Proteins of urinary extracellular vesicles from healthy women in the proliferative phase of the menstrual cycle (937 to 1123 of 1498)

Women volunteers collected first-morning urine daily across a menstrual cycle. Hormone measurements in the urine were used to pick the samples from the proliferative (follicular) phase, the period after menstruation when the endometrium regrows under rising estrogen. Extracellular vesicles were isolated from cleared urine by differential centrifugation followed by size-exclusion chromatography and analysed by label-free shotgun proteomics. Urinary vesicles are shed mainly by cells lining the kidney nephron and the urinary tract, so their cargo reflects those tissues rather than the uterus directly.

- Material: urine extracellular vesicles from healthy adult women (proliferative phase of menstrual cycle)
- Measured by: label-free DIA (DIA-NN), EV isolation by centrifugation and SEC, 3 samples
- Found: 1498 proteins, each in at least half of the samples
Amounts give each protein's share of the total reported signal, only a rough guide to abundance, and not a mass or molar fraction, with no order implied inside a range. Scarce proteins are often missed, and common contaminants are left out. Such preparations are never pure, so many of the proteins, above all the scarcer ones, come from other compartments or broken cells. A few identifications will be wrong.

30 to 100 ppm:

| gene | known location |
| --- | --- |
| ABCD4 | endoplasmic reticulum and lysosome |
| ACOT2/ACOT1 | mitochondrion |
| ACTR1B/ACTR1A | cytoplasm and cytoskeleton |
| ADCY5 | cell membrane and cell projection |
| AGA | lysosome |
| AHCYL1 | endoplasmic reticulum and cytoplasm |
| AIF1L | cytoplasm and cytoskeleton |
| AKAP12 | cytoplasm and cell cortex |
| ALDH1L1 | cytoplasm and cytosol |
| ALDH7A1 | cytoplasm and cytosol |
| AP2B1 | cell membrane and membrane |
| ARHGEF37 |  |
| ATP6V0A1 | cytoplasmic vesicle and clathrin-coated vesicle membrane |
| ATP6V1D | membrane and cytoplasmic vesicle |
| BDKRB2 | cell membrane |
| BGN | secreted and extracellular space |
| BLMH | cytoplasm and cytoplasmic granule |
| CCT8 | cytoplasm and cytoskeleton |
| CDC37 | cytoplasm |
| CILK1 | nucleus and cytoplasm |
| CLCN7 | lysosome |
| CLDN10 | cell junction and tight junction |
| COASY | cytoplasm and mitochondrion |
| COCH | secreted and extracellular space |
| CPNE1 | nucleus and cytoplasm |
| CRABP2 | cytoplasm and endoplasmic reticulum |
| CRB2 | apical cell membrane and cytoplasm |
| CRYL1 | cytoplasm |
| CSK | cytoplasm and cell membrane |
| CTSZ | lysosome |
| DAAM1 | cytoplasm and cytoskeleton |
| DAB2 | cytoplasm and cytoplasmic vesicle |
| DENND2D | cytoplasm |
| DENR | cytoplasm |
| DIAPH1 | cell membrane and cell projection |
| DMXL1 |  |
| DNAJB1 | cytoplasm and nucleus |
| DSC2 | cell membrane and cell junction |
| DYNLL1 | cytoplasm and cytoskeleton |
| EFR3B | cell membrane and cytoplasm |
| EIF1 | cytoplasm |
| EPN1 | cytoplasm and cell membrane |
| ESAM | cell junction and adherens junction |
| EXOC1 | midbody and midbody ring |
| EXOC8 | cytoplasm and perinuclear region |
| F11R | cell junction and tight junction |
| FAM151A | membrane |
| FERMT2 | cytoplasm and cell cortex |
| FGD3 | cytoplasm and cytoskeleton |
| FKBP4 | cytoplasm and cytosol |
| FLNA | cytoplasm and cell cortex |
| FNBP1L | cytoplasm and cytoskeleton |
| GALK1 |  |
| GALM | cytoplasm |
| GFUS |  |
| GNA15 |  |
| GPD1 | cytoplasm |
| GPR137B | lysosome |
| GSK3B | cytoplasm and nucleus |
| GSTM2 | cytoplasm |
| HAGH | mitochondrion and cytoplasm |
| HAL |  |
| HGS | cytoplasm and early endosome membrane |
| HLA-C | cell membrane and endoplasmic reticulum |
| HNMT | cytoplasm |
| HOMER1 | cytoplasm and postsynaptic density |
| HSPA4 | cytoplasm |
| HSPH1 | cytoplasm |
| IL1RN | secreted and cytoplasm |
| INPP5E | cytoplasm and cytoskeleton |
| IVL | cytoplasm |
| JPT2 | cytoplasm and nucleus |
| KCNK13 | cell membrane |
| KIF21A | cytoplasm and cytoskeleton |
| KIFAP3 |  |
| KRT18 | nucleus and cytoplasm |
| LAP3 | cytoplasm |
| LGALS8 | cytoplasmic vesicle and cytoplasm |
| LMBRD1 | endoplasmic reticulum and lysosome |
| LMO7 |  |
| LRRC47 |  |
| LRSAM1 | cytoplasm |
| MAPK13 |  |
| MBP | myelin membrane and nucleus |
| MCTS1 | cytoplasm |
| MEAK7 | membrane and cytoplasm |
| MPDZ | cell membrane and apical cell membrane |
| MTHFS | cytoplasm |
| MUC16 | cell membrane and secreted |
| MUC20 | secreted and apical cell membrane |
| MYL12B/MYL12A |  |
| NAGK |  |
| NAPRT | cytoplasm and cytosol |
| NBEAL2 | endoplasmic reticulum |
| NCK1 | cytoplasm and endoplasmic reticulum |
| NIT2 | cytoplasm |
| NPNT | secreted and extracellular space |
| NQO2 | cytoplasm |
| NUDT5 | nucleus |
| OLA1 | cytoplasm and nucleus |
| OSBP | cytoplasm and cytosol |
| PACS1 | Golgi |
| PADI3 | cytoplasm |
| PAFAH1B3 | cytoplasm |
| PAK6 | cytoplasm and nucleus |
| PALM | cell membrane and cell projection |
| PARD3B | endomembrane system and cell junction |
| PDGFRB | cell membrane and cytoplasmic vesicle |
| PDLIM5 | postsynaptic density and presynapse |
| PDXK | cytoplasm and cytosol |
| PEA15 | cytoplasm |
| PGCKA1 | cell membrane |
| PGM2 | cytoplasm and cytosol |
| PIP4K2A | cell membrane and nucleus |
| PITPNA | cytoplasm and nucleus |
| PITPNB | Golgi and endoplasmic reticulum |
| PKLR |  |
| PLD3 | endoplasmic reticulum and lysosome |
| PMVK | cytoplasm and cytosol |
| PNKD | cell membrane and mitochondrion |
| PPP1CA | cytoplasm and nucleus |
| PPP1R7 | nucleus |
| PREP | cytoplasm |
| PROSER2 |  |
| PSMD9 |  |
| PTPN14 | cytoplasm and cytoskeleton |
| PTPN23 | nucleus and cytoplasm |
| PTPRS | cell membrane and cell projection |
| RAB11FIP5 | cytoplasm and recycling endosome membrane |
| RAB1B | cytoplasm and membrane |
| RAB9A | cell membrane and endoplasmic reticulum |
| RAD23B | nucleus and cytoplasm |
| RASSF5 | cytoplasm and cytoskeleton |
| REG1A | secreted |
| RHOD | cell membrane and early endosome |
| RNPEP | secreted |
| RUVBL2 | nucleus and nucleoplasm |
| SAMM50 | mitochondrion and cytoplasm |
| SCGB1D2 | secreted |
| SCPEP1 | secreted |
| SEPTIN2 | cytoplasm and cytoskeleton |
| SERPINA12 | secreted |
| SERPINB6 | cytoplasm |
| SH3BGRL3 | cytoplasm and cytosol |
| SH3RF1 | cytoplasm and perinuclear region |
| SHISA2 | endoplasmic reticulum |
| SLC1A1 | cell membrane and apical cell membrane |
| SLC1A5 | cell membrane and melanosome |
| SLC22A6 | basolateral cell membrane and basal cell membrane |
| SLC34A2 | apical cell membrane |
| SLC35F6 | mitochondrion and lysosome |
| SLC3A1 | cell membrane and apical cell membrane |
| SLC3A2 | apical cell membrane and cell membrane |
| SLC47A1 | cell membrane and apical cell membrane |
| SNTB1 | cell membrane and sarcolemma |
| SNX27 | early endosome membrane and cytoplasm |
| SNX3 | early endosome and cytoplasmic vesicle |
| SNX33 | cytoplasm and cytosol |
| STAP1 | nucleus and cytoplasm |
| STAP2 | cytoplasm |
| STK11 | nucleus and cytoplasm |
| STK39 | cytoplasm and nucleus |
| STXBP1 | cytoplasm and cytosol |
| TBCB | cytoplasm and cytoskeleton |
| TC2N | nucleus |
| TES | cytoplasm and cell junction |
| THBS1 | secreted and cell surface |
| TMA7 |  |
| TMC4 | membrane |
| TMEM30A | membrane and cell membrane |
| TMEM63A | lysosome and early endosome membrane |
| TMEM9 | lysosome and late endosome membrane |
| TSPAN9 | membrane |
| TTR | secreted and cytoplasm |
| UBE2M |  |
| UBE2V2 |  |
| UBL5 | cytoplasm and nucleus |
| UBTD2 | cytoplasm |
| UCHL3 | cytoplasm |
| UGP2 | cytoplasm |
| VASP | cytoplasm and cytoskeleton |
| VCAN | secreted and extracellular space |
| VDAC2 | mitochondrion and membrane |
| VPS37A | late endosome membrane and nucleus |
| ZC2HC1C |  |
| ZNRF2 | endosome membrane and lysosome |
| ZYX | cytoplasm and cytoskeleton |